SKI (Ski oncogene) in Homo sapiens

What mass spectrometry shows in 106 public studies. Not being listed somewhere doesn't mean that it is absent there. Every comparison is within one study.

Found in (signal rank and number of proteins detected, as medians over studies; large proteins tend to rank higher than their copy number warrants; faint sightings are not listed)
  MEG-01 cells [#1800 of 7400 (1 study)]
  Flp-In T-REx 293 cells [#3000 of 8300 (1 study)]
  neural progenitor cells [#2900 of 7500 (2 studies, 2700 to 3100)]
  hESC-derived organoids [#2900 of 7200 (1 study)]
  glioblastoma cells [#3100 of 7200 (1 study)]
  MDA-MB-231 cells [#3900 of 8300 (2 studies, 1800 to 6100)]
  MIA PaCa-2 cells [#3700 of 6900 (4 studies, 1800 to 4500)]
  neural stem cells [#4100 of 8400 (2 studies, 1700 to 6500)]
  MD55A3 cells [#4000 of 7700 (1 study)]
  HEK293 cells [#4100 of 7700 (8 studies, middle half 3600 to 5400)]
  NCI-H929 cells [#4400 of 8500 (1 study)]
  HCT116 cells [#4500 of 8500 (4 studies, 4300 to 5700)]
  lymphoma cell lines [#4700 of 9100 (1 study)]
  HEK293 Flp-In cells [#4500 of 8400 (1 study)]
  VCaP cells [#3900 of 6300 (2 studies, 3600 to 4300)]
  HEK293T cells [#4100 of 6400 (5 studies, 820 to 6200)]
  Ewing sarcoma cells [#4400 of 7300 (1 study)]
  T-REx-293 cells [#4900 of 8900 (1 study)]
  PSN1 cells [#4900 of 8900 (1 study)]
  LNCaP AI cells [#4200 of 6700 (1 study)]
  colon cancer cells [#4000 of 6100 (1 study)]
  1321N1 cells [#5400 of 11000 (1 study)]
  HAP1 cells [#4600 of 7600 (5 studies, 4300 to 5000)]
  Flp-In 293 cells [#4700 of 7700 (1 study)]
  Jurkat cells [#4800 of 8100 (2 studies, 3700 to 5900)]
  GP2d cells [#4400 of 6700 (1 study)]
  HT-29 cells [#5100 of 8600 (2 studies, 4300 to 5900)]
  K562 cells [#4700 of 6900 (4 studies, 3700 to 5900)]
  MDA-MB-468 cells [#5900 of 11000 (1 study)]
  SK-MEL-28 cells [#5900 of 11000 (1 study)]
  HepG2 cells [#5200 of 8200 (3 studies, 2900 to 5300)]
  BT-549 cells [#5000 of 7500 (1 study)]
  KBM-7 cells [#5100 of 7500 (1 study)]
  Huh7 cells [#6200 of 11000 (1 study)]
  prostate cancer cells [#5900 of 9600 (1 study)]
  JJN-3 cells [#5600 of 8400 (1 study)]
  LNCaP cells [#5800 of 8800 (1 study)]
  SW1463 cells [#5700 of 8600 (1 study)]
  LS180 cells [#7500 of 11000 (1 study)]

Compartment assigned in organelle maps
  nucleus [NCI-H2009 cells, HEK293 cells]
  nucleosol [MCF7 cells]

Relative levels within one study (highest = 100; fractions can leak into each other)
  prostate cancer cell lines 100, pancreas cancer cell lines 61, pleura cancer cell lines 61, bone cancer cell lines 45, down to kidney cancer cell lines 23
  HCC1569 cells 100, BT-549 cells 99, HCC70 cells 76, HCC1937 cells 61, down to SK-BR-3 cells 46
  CCRF-HSB-2 cells 100, KARPAS-45 cells 72, ALL-SIL cells 62, 697 cells 59, down to MN-60 cells 26
  fractions of neural stem cells: nucleus 100, whole 37, cytosol 17

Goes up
  human HEK293T cells | chronic heat stress 39 °C for 1 day vs 37 °C, wild type | 1.7-fold (n=3)
  human HEK293T cells | chronic heat stress 39 °C for 4 days vs 37 °C, wild type | 1.8-fold (n=3)
  human HT-1080 fibrosarcoma cells | elesclomol with CuCl2 vs vehicle (DMSO) | 1.4-fold (n=3)
  human HT-1080 cells | NCGC-6782 (1 µM, 24 h) vs DMSO | 2.3-fold (n=4)
  proliferative early-passage human IMR90 lung fibroblasts | DMAG-17 (3 days) vs untreated | 2-fold (n=3)
  human IMR90 lung fibroblasts | 8 uM Bortezomib (4 h) vs untreated, proliferative cells | 1.6-fold (n=4)
  human IMR90 lung fibroblasts | 8 uM Bortezomib (4 h) vs untreated, senescent cells | 1.5-fold (n=4)
  H9 human embryonic stem cells differentiating into induced neurons by NGN2 induction | day 1 vs day 0 of neuronal differentiation | 1.7-fold (n=2)
  H9 human embryonic stem cells differentiating into induced neurons by NGN2 induction | day 2 vs day 0 of neuronal differentiation | 2.1-fold (n=2)
  H9 human embryonic stem cells differentiating into induced neurons by NGN2 induction | day 4 vs day 0 of neuronal differentiation | 1.6-fold (n=2)
  H9 human embryonic stem cells differentiating into induced neurons by NGN2 induction | day 8 vs day 0 of neuronal differentiation | 1.7-fold (n=2)
  human KOLF2.1J iPSCs differentiated into neurons in culture | day 3 of neuronal differentiation vs undifferentiated iPSCs | 4.6-fold (n=5)
  human SK-N-BE2 neuroblastoma cells expressing Cas9 | MPP8 knockout vs non-targeting control | 2.2-fold (n=3)

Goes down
  human A431 epidermoid carcinoma cells | gefitinib (24 h) vs untreated, both with control siRNA | 1.3-fold (n=3)
  human A431 epidermoid carcinoma cells | gefitinib (48 h) vs untreated, both with control siRNA | 1.4-fold (n=3)
  human neural stem cells differentiated in culture for 14 days vs human neural stem cells in culture | 14 days of differentiation (PBS) vs undifferentiated | 2.1-fold (n=3)
  human HCT116 cells with auxin-inducible degron-tagged UPF1 | auxin-induced UPF1 depletion (24 h) vs DMSO | 1.5-fold (n=4)
  human HEK293 Flp-In T-REx cells with tetracycline-induced KRAS-APEX2 fusion | KRAS G13D vs wild-type KRAS expression | 2.2-fold (n=3)
  human HEK293 cells | COX6B1 knockout vs wild type | 1.9-fold (n=3)
  human HEK293 cells | ATP5F1B knockout vs wild type | 4.4-fold (n=3)
  human HEK cells with inducible His-tagged AFG3L2 | doxycycline-induced AFG3L2 E408Q vs uninduced (DMSO) | 1.5-fold (n=5)
  human HEK cells with inducible His-tagged SPG7 | doxycycline-induced SPG7 E409Q vs uninduced (DMSO) | 3.2-fold (n=5)
  human HEK293T cells | abasic-modified miR-34a vs negative control siRNA | 1.3-fold (n=5)
  human HEK293T cells | cysteine-free medium vs complete medium (24 h) | 2.5-fold (n=4)
  human HT29 colorectal cancer cells | PHD2 and GSTP1 double knockout vs control | 1.5-fold (n=3)
  human Huh7 hepatoma cells | 1 mM FAC vs untreated | 1.6-fold (n=4)
  human Huh7 hepatoma cells | 10 mM FAC vs untreated | 1.6-fold (n=4)
  human Huh7 hepatoma cells | 1 mM FAC with copper vs untreated | 1.8-fold (n=4)
  human Huh7 hepatoma cells | 10 mM FAC with copper vs untreated | 1.8-fold (n=4)
  proliferative early-passage human IMR90 lung fibroblasts | Inflachromene (5 days) vs untreated | 2.3-fold (n=3)
  human KOLF2.1J iPSCs differentiated into neurons in culture | day 14 of neuronal differentiation vs undifferentiated iPSCs | 2.9-fold (n=5)
  human KOLF2.1J iPSCs differentiated into neurons in culture | day 21 of neuronal differentiation vs undifferentiated iPSCs | 2.8-fold (n=5)
  human KOLF2.1J iPSCs differentiated into neurons in culture | day 28 of neuronal differentiation vs undifferentiated iPSCs | 1.7-fold (n=5)
  human Ff-I01 iPSCs differentiated into hepatocyte-like cells in 2D culture | day 4 of differentiation vs day 0 iPSCs | 2.5-fold (n=2)
  human LNCaP cells grown in charcoal-stripped serum medium | 10 nM R1881 vs ethanol vehicle | 1.7-fold (n=3)
  human LNCaP cells | compound T (48 h) vs DMSO | 3-fold (n=3)
  human LUHMES cells differentiated towards neurons in culture | day 15 of differentiation vs day 0, wild type | 3-fold (n=3)
  Mel-167 circulating melanoma tumor cell line with doxycycline-inducible CTTN shRNA | doxycycline-induced CTTN knockdown vs uninduced | 1.7-fold (n=3)
  human NCI-H1944 lung adenocarcinoma cells | IFN-γ (24 h) vs no IFN-γ, both with negative control siRNA | 1.6-fold (n=3)
  human NCI-H1944 lung adenocarcinoma cells | IFN-γ (48 h) vs no IFN-γ, both with negative control siRNA | 1.3-fold (n=3)
  human NCI-H1944 lung adenocarcinoma cells | IFN-γ (24 h) vs no IFN-γ, both with PTP4A1 siRNA | 1.4-fold (n=3)
  human NCI-H660 cells | compound T (48 h) vs DMSO | 1.7-fold (n=3)
  human OMM2.5 uveal melanoma cells expressing Cas9 with a doxycycline-inducible CDS2 sgRNA | doxycycline-induced CDS2 knockout vs DMSO vehicle | 1.4-fold (n=3)
  human PANC-1 pancreatic cancer cells | RMC-7977 (168 h) vs DMSO | 1.8-fold (n=3)
  human pancreatic ductal adenocarcinoma cells | sotorasib (3 days) vs DMSO | 1.7-fold (n=3)
  in vitro differentiated human SGBS adipocytes | 10 µM TBBPA vs DMSO (8 days) | 1.9-fold (n=4)
  human SW1222 colorectal cancer cells | hypoxia vs normoxia, both at pH 7.4 | 2.1-fold (n=3)
  human VL-17A cells (HepG2 derivative overexpressing alcohol dehydrogenase and CYP2E1) | 100 mM ethanol for 48 h vs untreated | 1.8-fold (n=5)
  human WI-38 fibroblast cells | aging vs control | 2.1-fold

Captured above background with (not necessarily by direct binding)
  TRIM25 co-immunoprecipitations from TRIM25-knockout human 293T cells with doxycycline-inducible TRIM25 | wild-type TRIM25 vs no TRIM25 (knockout), mock-infected | 4.1-fold (n=3)
  streptavidin pull-downs from primary human cardiac fibroblasts expressing BioID2 constructs | MYC-BioID2-SKI pull-down vs empty MYC-BioID2 pull-down | quantified only in SKI bait (n=2)
  BioID streptavidin pull-downs of BirA*-GR from human Flp-In T-REx 293 cells vs streptavidin pull-downs of BirA* control from human Flp-In T-REx 293 cells | BirA*-GR pull-down vs BirA* alone, both with dexamethasone | quantified only in GR Dex (n=2)
  biotinylated DNA pull-downs from nuclear extracts of human glioblastoma stem cells | IQGAP3 promoter region 1 DNA pull-down vs control pull-down | 5.4-fold (n=2)
  biotinylated DNA pull-downs from nuclear extracts of human glioblastoma stem cells | IQGAP3 promoter region 2 DNA pull-down vs control pull-down | 9.3-fold (n=2)
  anti-GFP pull-downs from human HEK293 cells | GFP-NRBP1 pull-down vs wild-type cells (no GFP), untreated | 2.9-fold (n=5, technical repeats)
  anti-GFP pull-downs from human HEK293 cells | GFP-NRBP1 pull-down vs wild-type cells (no GFP), both treated with 0.5 M sorbitol for 30 min | 3.1-fold (n=5, technical repeats)
  GFP-Trap pull-downs from nuclear-enriched extracts of human HEK293 Flp-In T-REx cells | eGFP-FAN1 pull-down vs parental cells without GFP-FAN1 | quantified only in eGFP-FAN1 bait (n=4)
  pull-downs with recombinant K57A-Rlig1 from lysates of human HEK293 Rlig1-knockout cells vs pull-downs with beads alone from lysates of human HEK293 Rlig1-knockout cells | K57A-Rlig1 pull-down vs bead control, menadione-treated cells | 59-fold (n=3)
  anti-FLAG pull-downs from human HEK293T cells, serum starved for 16 h | FLAG-TTC30B pull-down vs untagged control | quantified only in FLAG-TTC30B (n=6)
  streptavidin pull-downs of biotinylated proteins from human HEK293T cells expressing miniTurbo fusions | ZNF746 miniTurbo pull-down (DMSO) vs NLS-miniTurbo control | quantified only in ZNF746 DMSO (n=3)
  streptavidin pull-downs of BioID fusions from human LNCaP cells | FOXA1-BioID vs GFP-BioID | 7.2-fold (n=3)
  human NCI-H69 small cell lung cancer cells | EZH2 ProtA-TurboID vs IgG control, after DMSO | 2.5-fold (n=3)
  RIME chromatin pull-downs from human VCaP cells | SUMO2/3 pull-down vs IgG control pull-down, vehicle-treated | quantified only in SUMO DMSO vehicle (n=3)
  RIME chromatin pull-downs from human VCaP cells | AR pull-down vs normal rabbit serum control pull-down, both with DHT for 2 h | quantified only in AR DMSO DHT (n=3)

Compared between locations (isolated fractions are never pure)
  Homo sapiens CD4+ T cells | nucleus vs cytosol, resting cells | 1.9-fold higher (n=3)
  Homo sapiens | immortalized HCMEC/D3 cells vs primary HBMVEC | 2.9-fold higher (n=3)
  Homo sapiens HEK293F cells | nuclear fraction vs cytoplasmic fraction | quantified only in nucleus input (n=4)
  extracellular vesicles from conditioned medium of human Jurkat cells | 100,000 g pellet vs 10,000 g pellet | 4-fold higher (n=3)
  human neural stem cells | nucleus vs whole cell input | 2.7-fold higher (n=4)
  human neural stem cells | nucleus vs cytosol | 5.2-fold higher (n=4)

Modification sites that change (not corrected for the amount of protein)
  K227 acetylation (P12755): human HAP1 cells | HDAC3 knockout with catalytically inactive HDAC3 vs wild type | 1.4-fold higher (n=3)
  K349 acetylation (P12755): human HAP1 cells | HDAC3 knockout with catalytically inactive HDAC3 vs wild type | 2-fold higher (n=3)
  K351 acetylation (P12755): human HAP1 cells | MS-275 (3 µM, 6 h) vs untreated | 1.3-fold lower (n=3)
  K351 acetylation (P12755): human HAP1 cells | MS-275 (3 µM, 24 h) vs untreated | 1.5-fold lower (n=3)
  K351 acetylation (P12755): human HAP1 cells | HDAC3 knockout with catalytically inactive HDAC3 vs wild type | 1.4-fold higher (n=3)
  K652 acetylation (P12755): human HAP1 cells | MS-275 (3 µM, 6 h) vs untreated | 2-fold higher (n=3)
  K652 acetylation (P12755): human HAP1 cells | MS-275 (3 µM, 24 h) vs untreated | 3.1-fold higher (n=3)
  K652 acetylation (P12755): human HAP1 cells | HDAC3 knockout with catalytically inactive HDAC3 vs wild type | 3.6-fold higher (n=3)
  S343 phosphorylation (P12755): human OVCAR5 ovarian cancer cells | cisplatin for 24 h vs untreated, V5-CT45 cells | quantified only in CT45 cisplatin 24h (n=4)
  S343 phosphorylation (P12755): human RPE-1 retinal pigment epithelial cells | DYRK1A(WT)-SFB overexpression vs parental | 2.2-fold lower (n=4)
  S343 phosphorylation (P12755): human RPE-1 retinal pigment epithelial cells | kinase-dead DYRK1A(K188R)-SFB vs wild-type DYRK1A-SFB overexpression | 2.9-fold higher (n=4)
  S343 phosphorylation (P12755): human pluripotent stem cells differentiating into cerebral organoids | 4 days vs 0 min of differentiation | 1.4-fold higher (n=4)
  S383 phosphorylation (P12755): human cardiac myocytes (HCM) in culture | 10% serum (10 min) vs untreated | 1.6-fold lower (n=4)
  S383 phosphorylation (P12755): human DLD-1 cells | 10% serum (10 min) vs untreated | 1.7-fold lower (n=4)
  S383 phosphorylation (P12755): human HaCaT cells | 10% serum (10 min) vs untreated | 1.7-fold lower (n=4)
  S383 phosphorylation (P12755): human ML-1 cells | 10% serum (10 min) vs untreated | 1.6-fold lower (n=4)
  S383 phosphorylation (P12755): human PANC-1 pancreatic carcinoma cells | vvDD-IL2 vaccinia virus infection vs mock | 2.5-fold lower (n=4)
  S394 phosphorylation (P12755): human cardiac myocytes (HCM) in culture | 10% serum (10 min) vs untreated | 5.1-fold higher (n=4)
  S394 phosphorylation (P12755): human DLD-1 cells | 10% serum (10 min) vs untreated | 2.3-fold higher (n=4)
  S432 phosphorylation (P12755): human OVCAR5 ovarian cancer cells | cisplatin for 24 h vs untreated, V5 control cells | 1.9-fold lower (n=4)
  S432 phosphorylation (P12755): human OVCAR5 ovarian cancer cells | cisplatin for 24 h vs untreated, V5-CT45 cells | 1.8-fold lower (n=4)
  S480 phosphorylation (P12755): washed blood platelets from healthy adult volunteers | CRP-XL (10 µg/ml, 5 min) vs resting | 1.4-fold lower (n=5)
  S480 phosphorylation (P12755): human pluripotent stem cells differentiating into cerebral organoids | 4 days vs 0 min of differentiation | 1.3-fold higher (n=4)
  S501 phosphorylation (P12755): human cardiac myocytes (HCM) in culture | 10% serum (10 min) vs untreated | 9.6-fold higher (n=4)
  S515 phosphorylation (P12755): human RPE1 epithelial cells | DYRK1B-SFB overexpression (doxycycline, 36 h) vs DYRK1B control line | 1.7-fold lower (n=2)
  S515 phosphorylation (P12755): human pluripotent stem cells differentiating into cerebral organoids | 8 days vs 0 min of differentiation | 1.6-fold lower (n=4)
  S720 phosphorylation (P12755): human pluripotent stem cells differentiating into cerebral organoids | 8 days vs 0 min of differentiation | 1.5-fold lower (n=4)